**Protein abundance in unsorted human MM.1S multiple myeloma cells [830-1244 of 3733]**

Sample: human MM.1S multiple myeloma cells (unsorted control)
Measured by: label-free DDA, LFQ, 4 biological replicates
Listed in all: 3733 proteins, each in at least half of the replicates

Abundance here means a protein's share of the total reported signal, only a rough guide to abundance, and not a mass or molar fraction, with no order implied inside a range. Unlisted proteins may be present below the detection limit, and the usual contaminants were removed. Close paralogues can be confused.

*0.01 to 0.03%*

| Gene | Protein id | Name |
| --- | --- | --- |
| AAMDC | Q9H7C9 | Mth938 domain-containing protein |
| AATF | Q9NY61 | Protein AATF |
| ABCE1 | P61221 | ATP-binding cassette sub-family E member 1 |
| ABCF1 | Q8NE71 | ATP-binding cassette sub-family F member 1 |
| ABHD14B | Q96IU4 | Putative protein-lysine deacylase ABHD14B |
| ACAA2 | P42765 | 3-ketoacyl-CoA thiolase, mitochondrial |
| ACAD9 | Q9H845 | Complex I assembly factor ACAD9, mitochondrial |
| ACADVL | P49748 | Very long-chain specific acyl-CoA dehydrogenase, mitochondrial |
| ACLY | P53396 | ATP-citrate synthase |
| ACOT13 | Q9NPJ3 | Acyl-coenzyme A thioesterase 13 |
| ACP1 | P24666 | Low molecular weight phosphotyrosine protein phosphatase |
| ACTR1A | P61163 | Alpha-centractin |
| ADI1 | Q9BV57 | Acireductone dioxygenase |
| ADPGK | Q9BRR6 | ADP-dependent glucokinase |
| ADRM1 | Q16186 | Proteasomal ubiquitin receptor ADRM1 |
| ADSL | P30566 | Adenylosuccinate lyase |
| AIFM1 | O95831 | Apoptosis-inducing factor 1, mitochondrial |
| AK3 | Q9UIJ7 | GTP:AMP phosphotransferase AK3, mitochondrial |
| ALDH1L1 | O75891 | Cytosolic 10-formyltetrahydrofolate dehydrogenase |
| ALDH9A1 | P49189 | 4-trimethylaminobutyraldehyde dehydrogenase |
| ANXA4 | P09525 | Annexin A4 |
| AP1G1 | O43747 | AP-1 complex subunit gamma-1 |
| AP2B1 | P63010 | AP-2 complex subunit beta |
| AP2M1 | Q96CW1 | AP-2 complex subunit mu |
| APEH | P13798 | Acylamino-acid-releasing enzyme |
| API5 | Q9BZZ5 | Apoptosis inhibitor 5 |
| APMAP | Q9HDC9 | Adipocyte plasma membrane-associated protein |
| APOL2 | Q9BQE5 | Apolipoprotein L2 |
| ARF4 | P18085 | ADP-ribosylation factor 4 |
| ARHGAP1 | Q07960 | Rho GTPase-activating protein 1 |
| ARHGAP45 | Q92619 | Rho GTPase-activating protein 45 |
| ARPC5L | Q9BPX5 | Actin-related protein 2/3 complex subunit 5-like protein |
| ASF1B | Q9NVP2 | Histone chaperone ASF1B |
| ATG3 | Q9NT62 | Ubiquitin-like-conjugating enzyme ATG3 |
| ATL3 | Q6DD88 | Atlastin-3 |
| ATP1A1 | P05023 | Sodium/potassium-transporting ATPase subunit alpha-1 |
| ATP2A3 | Q93084 | Sarcoplasmic/endoplasmic reticulum calcium ATPase 3 |
| ATP5MF | P56134 | ATP synthase F(0) complex subunit f, mitochondrial |
| ATP5PB | P24539 | ATP synthase peripheral stalk subunit b, mitochondrial |
| ATP6V1G1 | O75348 | V-type proton ATPase subunit G 1 |
| BABAM1 | Q9NWV8 | BRISC and BRCA1-A complex member 1 |
| BCKDHB | P21953 | 2-oxoisovalerate dehydrogenase subunit beta, mitochondrial |
| BID | P55957 | BH3-interacting domain death agonist |
| BPNT1 | O95861 | 3'(2'),5'-bisphosphate nucleotidase 1 |
| BSG | P35613 | Basigin |
| BTF3L4 | Q96K17 | Transcription factor BTF3 homolog 4 |
| BUB3 | O43684 | Mitotic checkpoint protein BUB3 |
| C11orf54 | Q9H0W9 | Ester hydrolase C11orf54 |
| CAD | P27708 | Multifunctional protein CAD |
| CAPN2 | P17655 | Calpain-2 catalytic subunit |
| CAPRIN1 | Q14444 | Caprin-1 |
| CASP1 | P29466 | Caspase-1 |
| CBFB | Q13951 | Core-binding factor subunit beta |
| CBR1 | P16152 | Carbonyl reductase [NADPH] 1 |
| CBR3 | O75828 | Carbonyl reductase [NADPH] 3 |
| CCAR2 | Q8N163 | Cell cycle and apoptosis regulator protein 2 |
| CCDC9 | Q9Y3X0 | Coiled-coil domain-containing protein 9 |
| CD47 | Q08722 | Leukocyte surface antigen CD47 |
| CDC37 | Q16543 | Hsp90 co-chaperone Cdc37 |
| CHCHD2/CHCHD2P9 | Q9Y6H1 | Coiled-coil-helix-coiled-coil-helix domain-containing protein 2 |
| CHID1 | Q9BWS9 | Chitinase domain-containing protein 1 |
| CHORDC1 | Q9UHD1 | Cysteine and histidine-rich domain-containing protein 1 |
| CKAP4 | Q07065 | Cytoskeleton-associated protein 4 |
| CLINT1 | Q14677 | Clathrin interactor 1 |
| CNPY3 | Q9BT09 | Protein canopy homolog 3 |
| COPS3 | Q9UNS2 | COP9 signalosome complex subunit 3 |
| COX4I1 | P13073 | Cytochrome c oxidase subunit 4 isoform 1, mitochondrial |
| CRIP1 | P50238 | Cysteine-rich protein 1 |
| CRYBB1 | P53674 | Beta-crystallin B1 |
| CSNK2B | P67870 | Casein kinase II subunit beta |
| CTBP1 | Q13363 | C-terminal-binding protein 1 |
| CTSA | P10619 | Lysosomal protective protein |
| CTSB | P07858 | Cathepsin B |
| CYB5B | O43169 | Cytochrome b5 type B |
| CYB5R1 | Q9UHQ9 | NADH-cytochrome b5 reductase 1 |
| CYC1 | P08574 | Cytochrome c1, heme protein, mitochondrial |
| DCK | P27707 | Deoxycytidine kinase |
| DCPS | Q96C86 | m7GpppX diphosphatase |
| DCTN2 | Q13561 | Dynactin subunit 2 |
| DCTN3 | O75935 | Dynactin subunit 3 |
| DDB1 | Q16531 | DNA damage-binding protein 1 |
| DDX19A/DDX19B | Q9NUU7 | ATP-dependent RNA helicase DDX19A |
| DECR1 | Q16698 | 2,4-dienoyl-CoA reductase [(3E)-enoyl-CoA-producing], mitochondrial |
| DEK | P35659 | Protein DEK |
| DNAJA1 | P31689 | DnaJ homolog subfamily A member 1 |
| DNAJA2 | O60884 | DnaJ homolog subfamily A member 2 |
| DNAJB1 | P25685 | DnaJ homolog subfamily B member 1 |
| DNASE2 | O00115 | Deoxyribonuclease-2-alpha |
| DNM2 | P50570 | Dynamin-2 |
| DNPEP | Q9ULA0 | Aspartyl aminopeptidase |
| DPY30 | Q9C005 | Protein dpy-30 homolog |
| DR1 | Q01658 | Protein Dr1 |
| DRG1 | Q9Y295 | Developmentally-regulated GTP-binding protein 1 |
| DSTN | P60981 | Destrin |
| ECHS1 | P30084 | Enoyl-CoA hydratase, mitochondrial |
| ECI1 | P42126 | Enoyl-CoA delta isomerase 1, mitochondrial |
| EDF1 | O60869 | Endothelial differentiation-related factor 1 |
| EHD1 | Q9H4M9 | EH domain-containing protein 1 |
| EIF2B4 | Q9UI10 | Translation initiation factor eIF2B subunit delta |
| EIF3C | Q99613 | Eukaryotic translation initiation factor 3 subunit C |
| EIF3E | P60228 | Eukaryotic translation initiation factor 3 subunit E |
| EIF3F | O00303 | Eukaryotic translation initiation factor 3 subunit F |
| EIF3G | O75821 | Eukaryotic translation initiation factor 3 subunit G |
| EIF3K | Q9UBQ5 | Eukaryotic translation initiation factor 3 subunit K |
| EIF3L | Q9Y262 | Eukaryotic translation initiation factor 3 subunit L |
| EIF4EBP1 | Q13541 | Eukaryotic translation initiation factor 4E-binding protein 1 |
| EIF4G2 | P78344 | Eukaryotic translation initiation factor 4 gamma 2 |
| EIF5B | O60841 | Eukaryotic translation initiation factor 5B |
| ELAC2 | Q9BQ52 | Zinc phosphodiesterase ELAC protein 2 |
| EML4 | Q9HC35 | Echinoderm microtubule-associated protein-like 4 |
| ENOPH1 | Q9UHY7 | Enolase-phosphatase E1 |
| EPB41 | P11171 | Protein 4.1 |
| ERAP1 | Q9NZ08 | Endoplasmic reticulum aminopeptidase 1 |
| ERGIC1 | Q969X5 | Endoplasmic reticulum-Golgi intermediate compartment protein 1 |
| ESYT1 | Q9BSJ8 | Extended synaptotagmin-1 |
| ETF1 | P62495 | Eukaryotic peptide chain release factor subunit 1 |
| F11R | Q9Y624 | Junctional adhesion molecule A |
| FAH | P16930 | Fumarylacetoacetase |
| FAM107B | Q9H098 | Protein FAM107B |
| FHL1 | Q13642 | Four and a half LIM domains protein 1 |
| FKBP11 | Q9NYL4 | Peptidyl-prolyl cis-trans isomerase FKBP11 |
| FKBP3 | Q00688 | Peptidyl-prolyl cis-trans isomerase FKBP3 |
| FMNL1 | O95466 | Formin-like protein 1 |
| FXR1 | P51114 | RNA-binding protein FXR1 |
| G3BP2 | Q9UN86 | Ras GTPase-activating protein-binding protein 2 |
| GALM | Q96C23 | Galactose mutarotase |
| GAR1 | Q9NY12 | H/ACA ribonucleoprotein complex subunit 1 |
| GCN1 | Q92616 | Stalled ribosome sensor GCN1 |
| GET3 | O43681 | ATPase GET3 |
| GGCT | O75223 | Gamma-glutamylcyclotransferase |
| GLOD4 | Q9HC38 | Glyoxalase domain-containing protein 4 |
| GLS | O94925 | Glutaminase kidney isoform, mitochondrial |
| GMPPB | Q9Y5P6 | Mannose-1-phosphate guanylyltransferase catalytic subunit beta |
| GNAI2 | P04899 | Guanine nucleotide-binding protein G(i) subunit alpha-2 |
| GNG5 | P63218 | Guanine nucleotide-binding protein G(I)/G(S)/G(O) subunit gamma-5 |
| GNS | P15586 | N-acetylglucosamine-6-sulfatase |
| GOLGA3 | Q08378 | Golgin subfamily A member 3 |
| GORASP2 | Q9H8Y8 | Golgi reassembly-stacking protein 2 |
| GRHPR | Q9UBQ7 | Glyoxylate reductase/hydroxypyruvate reductase |
| GRSF1 | Q12849 | G-rich sequence factor 1 |
| GSR | P00390 | Glutathione reductase, mitochondrial |
| GYS1 | P13807 | Glycogen [starch] synthase, muscle |
| H1-5 | P16401 | Histone H1.5 |
| HAGH | Q16775 | Hydroxyacylglutathione hydrolase, mitochondrial |
| HCFC1 | A6NEM2 | Host cell factor 1 |
| HDAC2 | Q92769 | Histone deacetylase 2 |
| HDGFL2 | Q7Z4V5 | Hepatoma-derived growth factor-related protein 2 |
| HEATR1 | Q9H583 | HEAT repeat-containing protein 1 |
| HEXB | P07686 | Beta-hexosaminidase subunit beta |
| HMGB3 | O15347 | High mobility group protein B3 |
| HMGN5 | P82970 | High mobility group nucleosome-binding domain-containing protein 5 |
| HPCAL1 | P37235 | Hippocalcin-like protein 1 |
| HSD17B4 | P51659 | Peroxisomal multifunctional enzyme type 2 |
| HSPA4L | O95757 | Heat shock 70 kDa protein 4L |
| HSPH1 | Q92598 | Heat shock protein 105 kDa |
| HYPK | Q9NX55 | Huntingtin-interacting protein K |
| IDE | P14735 | Insulin-degrading enzyme |
| IDH3A | P50213 | Isocitrate dehydrogenase [NAD] subunit alpha, mitochondrial |
| IDH3B | O43837 | Isocitrate dehydrogenase [NAD] subunit beta, mitochondrial |
| IDH3G | P51553 | Isocitrate dehydrogenase [NAD] subunit gamma, mitochondrial |
| IL16 | Q14005 | Pro-interleukin-16 |
| IMMT | Q16891 | MICOS complex subunit MIC60 |
| INTS7 | Q9NVH2 | Integrator complex subunit 7 |
| IQGAP2 | Q13576 | Ras GTPase-activating-like protein IQGAP2 |
| IREB2 | P48200 | Iron-responsive element-binding protein 2 |
| ISCU | Q9H1K1 | Iron-sulfur cluster assembly enzyme ISCU |
| ISG20 | Q96AZ6 | Interferon-stimulated gene 20 kDa protein |
| JPT1 | Q9UK76 | Jupiter microtubule associated homolog 1 |
| KCNAB2 | Q13303 | Voltage-gated potassium channel subunit beta-2 |
| KIAA1217 | Q5T5P2 | Sickle tail protein homolog |
| KPNA6/KPNA5 | O60684 | Importin subunit alpha-7 |
| LAMTOR3 | Q9UHA4 | Ragulator complex protein LAMTOR3 |
| LAMTOR5 | O43504 | Ragulator complex protein LAMTOR5 |
| LARP1 | Q6PKG0 | La-related protein 1 |
| LBR | Q14739 | Delta(14)-sterol reductase LBR |
| LGMN | Q99538 | Legumain |
| LMAN2 | Q12907 | Vesicular integral-membrane protein VIP36 |
| LMNB2 | Q03252 | Lamin-B2 |
| LRRC47 | Q8N1G4 | Leucine-rich repeat-containing protein 47 |
| LRRC59 | Q96AG4 | Leucine-rich repeat-containing protein 59 |
| LRRFIP1 | Q32MZ4 | Leucine-rich repeat flightless-interacting protein 1 |
| LSM2 | Q9Y333 | U6 snRNA-associated Sm-like protein LSm2 |
| LSM4 | Q9Y4Z0 | U6 snRNA-associated Sm-like protein LSm4 |
| LSS | P48449 | Lanosterol synthase |
| LTA4H | P09960 | Leukotriene A-4 hydrolase |
| LUC7L3 | O95232 | Luc7-like protein 3 |
| LYPLA2 | O95372 | Acyl-protein thioesterase 2 |
| MACF1 | A0A590UJG2 | Microtubule actin crosslinking factor 1 |
| MAN2A1 | Q16706 | Alpha-mannosidase 2 |
| MAP2K1 | Q02750 | Dual specificity mitogen-activated protein kinase kinase 1 |
| MAP2K2 | P36507 | Dual specificity mitogen-activated protein kinase kinase 2 |
| MAT2B | Q9NZL9 | Methionine adenosyltransferase 2 subunit beta |
| MCFD2 | Q8NI22 | Multiple coagulation factor deficiency protein 2 |
| MCTS1/MCTS2 | Q9ULC4 | Malignant T-cell-amplified sequence 1 |
| ME2 | P23368 | NAD-dependent malic enzyme, mitochondrial |
| MEPCE | Q7L2J0 | 7SK snRNA methylphosphate capping enzyme |
| MESD | Q14696 | LRP chaperone MESD |
| METAP1 | P53582 | Methionine aminopeptidase 1 |
| MICOS13 | Q5XKP0 | MICOS complex subunit MIC13 |
| MOB3A | Q96BX8 | MOB kinase activator 3A |
| MRE11 | P49959 | Double-strand break repair protein MRE11 |
| MRPL11 | Q9Y3B7 | Large ribosomal subunit protein uL11m |
| MRPL50 | Q8N5N7 | Large ribosomal subunit protein mL50 |
| MRPL53 | Q96EL3 | Large ribosomal subunit protein mL53 |
| MTHFD2 | P13995 | Bifunctional methylenetetrahydrofolate dehydrogenase/cyclohydrolase, mitochondrial |
| MTX2 | O75431 | Metaxin-2 |
| MVP | Q14764 | Major vault protein |
| MYBBP1A | Q9BQG0 | Myb-binding protein 1A |
| MYCBP | Q99417 | c-Myc-binding protein |
| MYH10 | P35580 | Myosin-10 |
| NAA10 | P41227 | N-alpha-acetyltransferase 10 |
| NAA15 | Q9BXJ9 | N-alpha-acetyltransferase 15, NatA auxiliary subunit |
| NAA50 | Q9GZZ1 | N-alpha-acetyltransferase 50 |
| NAE1 | Q13564 | NEDD8-activating enzyme E1 regulatory subunit |
| NAGK | Q9UJ70 | N-acetyl-D-glucosamine kinase |
| NAT10 | Q9H0A0 | RNA cytidine acetyltransferase |
| NCBP1 | Q09161 | Nuclear cap-binding protein subunit 1 |
| NDRG1 | Q92597 | Protein NDRG1 |
| NDUFA5 | Q16718 | NADH dehydrogenase [ubiquinone] 1 alpha subcomplex subunit 5 |
| NDUFA8 | P51970 | NADH dehydrogenase [ubiquinone] 1 alpha subcomplex subunit 8 |
| NDUFAF2 | Q8N183 | NADH dehydrogenase [ubiquinone] 1 alpha subcomplex assembly factor 2 |
| NDUFAF4 | Q9P032 | NADH dehydrogenase [ubiquinone] 1 alpha subcomplex assembly factor 4 |
| NDUFB10 | O96000 | NADH dehydrogenase [ubiquinone] 1 beta subcomplex subunit 10 |
| NDUFB5 | O43674 | NADH dehydrogenase [ubiquinone] 1 beta subcomplex subunit 5, mitochondrial |
| NDUFS3 | O75489 | NADH dehydrogenase [ubiquinone] iron-sulfur protein 3, mitochondrial |
| NDUFS8 | O00217 | NADH dehydrogenase [ubiquinone] iron-sulfur protein 8, mitochondrial |
| NIT2 | Q9NQR4 | Omega-amidase NIT2 |
| NMT1 | P30419 | Glycylpeptide N-tetradecanoyltransferase 1 |
| NOP10 | Q9NPE3 | H/ACA ribonucleoprotein complex subunit 3 |
| NPLOC4 | Q8TAT6 | Nuclear protein localization protein 4 homolog |
| NSFL1C | Q9UNZ2 | NSFL1 cofactor p47 |
| NSUN2 | Q08J23 | RNA cytosine C(5)-methyltransferase NSUN2 |
| NUDT2 | P50583 | Bis(5'-nucleosyl)-tetraphosphatase [asymmetrical] |
| NUDT21 | O43809 | Cleavage and polyadenylation specificity factor subunit 5 |
| NUDT5 | Q9UKK9 | ADP-sugar pyrophosphatase |
| NUP50 | Q9UKX7 | Nuclear pore complex protein Nup50 |
| OSBP | P22059 | Oxysterol-binding protein 1 |
| OXCT1 | P55809 | Succinyl-CoA:3-ketoacid coenzyme A transferase 1, mitochondrial |
| PABPN1 | Q86U42 | Polyadenylate-binding protein 2 |
| PAFAH1B1 | P43034 | Platelet-activating factor acetylhydrolase IB subunit beta |
| PAFAH1B3 | Q15102 | Platelet-activating factor acetylhydrolase IB subunit alpha1 |
| PAK2 | Q13177 | Serine/threonine-protein kinase PAK 2 |
| PAPSS1 | O43252 | Bifunctional 3'-phosphoadenosine 5'-phosphosulfate synthase 1 |
| PCMT1 | P22061 | Protein-L-isoaspartate(D-aspartate) O-methyltransferase |
| PCYOX1 | Q9UHG3 | Prenylcysteine oxidase 1 |
| PDCD10 | Q9BUL8 | Programmed cell death protein 10 |
| PDCD5 | O14737 | Programmed cell death protein 5 |
| PDCD6 | O75340 | Programmed cell death protein 6 |
| PDCD6IP | Q8WUM4 | Programmed cell death 6-interacting protein |
| PDK1 | Q15118 | [Pyruvate dehydrogenase (acetyl-transferring)] kinase isozyme 1, mitochondrial |
| PFDN1 | O60925 | Prefoldin subunit 1 |
| PFDN5 | Q99471 | Prefoldin subunit 5 |
| PFDN6 | O15212 | Prefoldin subunit 6 |
| PGRMC2 | O15173 | Membrane-associated progesterone receptor component 2 |
| PIN1 | Q13526 | Peptidyl-prolyl cis-trans isomerase NIMA-interacting 1 |
| PITPNB | P48739 | Phosphatidylinositol transfer protein beta isoform |
| PLAA | Q9Y263 | Phospholipase A-2-activating protein |
| PMM2 | O15305 | Phosphomannomutase 2 |
| PMPCA | Q10713 | Mitochondrial-processing peptidase subunit alpha |
| PNN | Q9H307 | Pinin |
| PPA2 | Q9H2U2 | Inorganic pyrophosphatase 2, mitochondrial |
| PPID | Q08752 | Peptidyl-prolyl cis-trans isomerase D |
| PPIH | O43447 | Peptidyl-prolyl cis-trans isomerase H |
| PPIL1 | Q9Y3C6 | Peptidyl-prolyl cis-trans isomerase-like 1 |
| PPP1R2/PPP1R2B | P41236 | Protein phosphatase inhibitor 2 |
| PPP2CB | P62714 | Serine/threonine-protein phosphatase 2A catalytic subunit beta isoform |
| PPP5C | P53041 | Serine/threonine-protein phosphatase 5 |
| PPP6C | O00743 | Serine/threonine-protein phosphatase 6 catalytic subunit |
| PPP6R1 | Q9UPN7 | Serine/threonine-protein phosphatase 6 regulatory subunit 1 |
| PRKACA | P17612 | cAMP-dependent protein kinase catalytic subunit alpha |
| PRPF31 | Q8WWY3 | U4/U6 small nuclear ribonucleoprotein Prp31 |
| PSMB3 | P49720 | Proteasome subunit beta type-3 |
| PSMB5 | P28074 | Proteasome subunit beta type-5 |
| PSMB9 | P28065 | Proteasome subunit beta type-9 |
| PSMD10 | O75832 | 26S proteasome non-ATPase regulatory subunit 10 |
| PSMD14 | O00487 | 26S proteasome non-ATPase regulatory subunit 14 |
| PSMD8 | P48556 | 26S proteasome non-ATPase regulatory subunit 8 |
| PSPC1 | Q8WXF1 | Paraspeckle component 1 |
| PSPH | P78330 | Phosphoserine phosphatase |
| PTK2B | Q14289 | Protein-tyrosine kinase 2-beta |
| PTPN6 | P29350 | Tyrosine-protein phosphatase non-receptor type 6 |
| PUF60 | E9PQ56 | Poly(U)-binding-splicing factor PUF60 |
| QDPR | P09417 | Dihydropteridine reductase |
| RAB14 | P61106 | Ras-related protein Rab-14 |
| RAB1A | P62820 | Ras-related protein Rab-1A |
| RAB21 | Q9UL25 | Ras-related protein Rab-21 |
| RAB2A/RAB2B | P61019 | Ras-related protein Rab-2A |
| RAB7A | P51149 | Ras-related protein Rab-7a |
| RAB8A | P61006 | Ras-related protein Rab-8A |
| RAC1/RAC3 | P63000 | Ras-related C3 botulinum toxin substrate 1 |
| RAD21 | O60216 | Double-strand-break repair protein rad21 homolog |
| RAD23A | P54725 | UV excision repair protein RAD23 homolog A |
| RAE1 | P78406 | mRNA export factor RAE1 |
| RANBP3 | Q9H6Z4 | Ran-binding protein 3 |
| RANGAP1 | P46060 | Ran GTPase-activating protein 1 |
| RAVER1 | Q8IY67 | Ribonucleoprotein PTB-binding 1 |
| RBM39 | Q14498 | RNA-binding protein 39 |
| RECQL | P46063 | ATP-dependent DNA helicase Q1 |
| RNF126 | Q9BV68 | E3 ubiquitin-protein ligase RNF126 |
| RNPEP | Q9H4A4 | Aminopeptidase B |
| RPA1 | P27694 | Replication protein A 70 kDa DNA-binding subunit |
| RPA2 | P15927 | Replication protein A 32 kDa subunit |
| RSL1D1 | O76021 | Ribosomal L1 domain-containing protein 1 |
| RTRAF | Q9Y224 | RNA transcription, translation and transport factor protein |
| SAP18 | O00422 | Histone deacetylase complex subunit SAP18 |
| SARS1 | P49591 | Serine--tRNA ligase, cytoplasmic |
| SART3 | Q15020 | Spliceosome associated factor 3, U4/U6 recycling protein |
| SCAMP3 | O14828 | Secretory carrier-associated membrane protein 3 |
| SDF2 | Q99470 | Stromal cell-derived factor 2 |
| SDHB | P21912 | Succinate dehydrogenase [ubiquinone] iron-sulfur subunit, mitochondrial |
| SEC11A | P67812 | Signal peptidase complex catalytic subunit SEC11A |
| SEC31A | O94979 | Protein transport protein Sec31A |
| SEC61A1 | P61619 | Protein transport protein Sec61 subunit alpha isoform 1 |
| SEC61B | P60468 | Protein transport protein Sec61 subunit beta |
| SEC61G | P60059 | Protein transport protein Sec61 subunit gamma |
| SEPHS1 | P49903 | Selenide, water dikinase 1 |
| SEPTIN1 | Q8WYJ6 | Septin-1 |
| SEPTIN11 | Q9NVA2 | Septin-11 |
| SEPTIN2 | Q15019 | Septin-2 |
| SEPTIN9 | Q9UHD8 | Septin-9 |
| SF1 | Q15637 | Splicing factor 1 |
| SF3A1 | Q15459 | Splicing factor 3A subunit 1 |
| SF3A2 | Q15428 | Splicing factor 3A subunit 2 |
| SF3A3 | Q12874 | Splicing factor 3A subunit 3 |
| SF3B5 | Q9BWJ5 | Splicing factor 3B subunit 5 |
| SF3B6 | Q9Y3B4 | Splicing factor 3B subunit 6 |
| SFXN1 | Q9H9B4 | Sideroflexin-1 |
| SH3BGRL | O75368 | Adapter SH3BGRL |
| SH3GLB2 | Q9NR46 | Endophilin-B2 |
| SKIC8 | Q9GZS3 | Superkiller complex protein 8 |
| SMARCE1 | Q969G3 | SWI/SNF-related matrix-associated actin-dependent regulator of chromatin subfamily E member 1 |
| SMU1 | Q2TAY7 | WD40 repeat-containing protein SMU1 |
| SNRNP40 | Q96DI7 | U5 small nuclear ribonucleoprotein 40 kDa protein |
| SNRPA1 | P09661 | U2 small nuclear ribonucleoprotein A' |
| SNRPE | P62304 | Small nuclear ribonucleoprotein E |
| SNX5 | Q9Y5X3 | Sorting nexin-5 |
| SQOR | Q9Y6N5 | Sulfide:quinone oxidoreductase, mitochondrial |
| SQSTM1 | Q13501 | Sequestosome-1 |
| SRP72 | O76094 | Signal recognition particle subunit SRP72 |
| SRRM1 | Q8IYB3 | Serine/arginine repetitive matrix protein 1 |
| SRRM2 | Q9UQ35 | Serine/arginine repetitive matrix protein 2 |
| SRRT | Q9BXP5 | Serrate RNA effector molecule homolog |
| SRSF10 | O75494 | Serine/arginine-rich splicing factor 10 |
| SRSF11 | Q05519 | Serine/arginine-rich splicing factor 11 |
| SRSF5 | Q13243 | Serine/arginine-rich splicing factor 5 |
| SSRP1 | Q08945 | FACT complex subunit SSRP1 |
| STK10 | O94804 | Serine/threonine-protein kinase 10 |
| STK24 | Q9Y6E0 | Serine/threonine-protein kinase 24 |
| STRBP | Q96SI9 | Spermatid perinuclear RNA-binding protein |
| STT3A | P46977 | Dolichyl-diphosphooligosaccharide--protein glycosyltransferase subunit STT3A |
| STX7 | O15400 | Syntaxin-7 |
| SUCLG2 | Q96I99 | Succinate--CoA ligase [GDP-forming] subunit beta, mitochondrial |
| SUMF2 | Q8NBJ7 | Inactive C-alpha-formylglycine-generating enzyme 2 |
| SUMO1 | P63165 | Small ubiquitin-related modifier 1 |
| SUPT16H | Q9Y5B9 | FACT complex subunit SPT16 |
| TAP1 | Q03518 | Antigen peptide transporter 1 |
| TAPBP | O15533 | Tapasin |
| TCOF1 | Q13428 | Treacle protein |
| TFG | Q92734 | Protein TFG |
| THOP1 | P52888 | Thimet oligopeptidase |
| THUMPD1 | Q9NXG2 | THUMP domain-containing protein 1 |
| TIMM10 | P62072 | Mitochondrial import inner membrane translocase subunit Tim10 |
| TIMM44 | O43615 | Mitochondrial import inner membrane translocase subunit TIM44 |
| TIPRL | O75663 | TIP41-like protein |
| TMA7/TMA7B | Q9Y2S6 | Translation machinery-associated protein 7 |
| TMED10 | P49755 | Transmembrane emp24 domain-containing protein 10 |
| TMED2 | Q15363 | Transmembrane emp24 domain-containing protein 2 |
| TMED4 | Q7Z7H5 | Transmembrane emp24 domain-containing protein 4 |
| TMED9 | Q9BVK6 | Transmembrane emp24 domain-containing protein 9 |
| TMEM109 | Q9BVC6 | Voltage-gated monoatomic cation channel TMEM109 |
| TMT1A | Q9H8H3 | Thiol S-methyltransferase TMT1A |
| TNS3 | Q68CZ2 | Tensin-3 |
| TOMM22 | Q9NS69 | Mitochondrial import receptor subunit TOM22 homolog |
| TOP1 | P11387 | DNA topoisomerase 1 |
| TOP2B | Q02880 | DNA topoisomerase 2-beta |
| TPD52L2 | O43399 | Tumor protein D54 |
| TPP1 | O14773 | Tripeptidyl-peptidase 1 |
| TPR | P12270 | Nucleoprotein TPR |
| TRIP13 | Q15645 | Pachytene checkpoint protein 2 homolog |
| TRIR | Q9BQ61 | Telomerase RNA component interacting RNase |
| TRMT112 | Q9UI30 | Multifunctional methyltransferase subunit TRM112-like protein |
| TSN | Q15631 | Translin |
| TSTD1 | Q8NFU3 | Thiosulfate:glutathione sulfurtransferase |
| TTC1 | Q99614 | Tetratricopeptide repeat protein 1 |
| TWF2 | Q6IBS0 | Twinfilin-2 |
| TXN2 | Q99757 | Thioredoxin, mitochondrial |
| TXNDC12 | O95881 | Thioredoxin domain-containing protein 12 |
| TXNDC17 | Q9BRA2 | Thioredoxin domain-containing protein 17 |
| UBA3 | Q8TBC4 | NEDD8-activating enzyme E1 catalytic subunit |
| UBA5 | Q9GZZ9 | Ubiquitin-like modifier-activating enzyme 5 |
| UBA6 | A0AVT1 | Ubiquitin-like modifier-activating enzyme 6 |
| UBAP2L | F8W726 | Ubiquitin associated protein 2 like |
| UBE2K | P61086 | Ubiquitin-conjugating enzyme E2 K |
| UBE2L6 | O14933 | Ubiquitin/ISG15-conjugating enzyme E2 L6 |
| UBE2M | P61081 | NEDD8-conjugating enzyme Ubc12 |
| UBE2V2 | Q15819 | Ubiquitin-conjugating enzyme E2 variant 2 |
| UBQLN1 | Q9UMX0 | Ubiquilin-1 |
| UCHL3 | P15374 | Ubiquitin carboxyl-terminal hydrolase isozyme L3 |
| UFC1 | Q9Y3C8 | Ubiquitin-fold modifier-conjugating enzyme 1 |
| UFD1 | Q92890 | Ubiquitin recognition factor in ER-associated degradation protein 1 |
| UMPS | P11172 | Uridine 5'-monophosphate synthase |
| UPF1 | Q92900 | Regulator of nonsense transcripts 1 |
| UQCRFS1/UQCRFS1P1 | P47985 | Cytochrome b-c1 complex subunit Rieske, mitochondrial |
| USO1 | O60763 | General vesicular transport factor p115 |
| USP39 | Q53GS9 | Ubiquitin carboxyl-terminal hydrolase 39 |
| VAMP2 | P63027 | Vesicle-associated membrane protein 2 |
| VAPA | Q9P0L0 | Vesicle-associated membrane protein-associated protein A |
| VAV1 | P15498 | Proto-oncogene vav |
| VDAC2 | P45880 | Non-selective voltage-gated ion channel VDAC2 |
| VPS29 | Q9UBQ0 | Vacuolar protein sorting-associated protein 29 |
| VPS35 | Q96QK1 | Vacuolar protein sorting-associated protein 35 |
| WARS1 | P23381 | Tryptophan--tRNA ligase, cytoplasmic |
| ZNF207 | O43670 | BUB3-interacting and GLEBS motif-containing protein ZNF207 |
| ZNRD2 | O60232 | Protein ZNRD2 |
| ZRANB2 | O95218 | Zinc finger Ran-binding domain-containing protein 2 |